Title: Homo sapiens Albumin (B2RBS8)

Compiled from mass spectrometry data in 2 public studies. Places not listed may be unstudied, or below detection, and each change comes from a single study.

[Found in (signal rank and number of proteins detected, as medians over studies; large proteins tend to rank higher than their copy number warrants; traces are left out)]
- liver perfusate — #3 of 170 (1 study)
- breast — #1300 of 7300 (1 study)

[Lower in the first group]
- surgically resected breast tissue from patients with triple-negative breast cancer | triple-negative breast tumor vs matched adjacent non-tumor tissue | 8.1-fold (n=9)